Title: Eukaryotic translation initiation factor 6 (eif6), Xenopus laevis

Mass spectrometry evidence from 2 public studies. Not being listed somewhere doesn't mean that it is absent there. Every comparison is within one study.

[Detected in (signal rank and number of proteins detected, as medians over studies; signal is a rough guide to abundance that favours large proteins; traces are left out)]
oocytes; rank 1200 of 5100 (1 study)

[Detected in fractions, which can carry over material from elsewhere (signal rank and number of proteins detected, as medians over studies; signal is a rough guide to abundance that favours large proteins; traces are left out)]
egg extract, chromatin; rank 140 of 500 (1 study)

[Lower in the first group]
Polk depletion vs mock depletion, on UV-C treated sperm chromatin, in chromatin-bound proteins from sperm chromatin incubated in Xenopus laevis egg extract: 3.2× (n=4)
Rev1 depletion vs mock depletion, on UV-C treated sperm chromatin, in chromatin-bound proteins from sperm chromatin incubated in Xenopus laevis egg extract: 1.8× (n=4)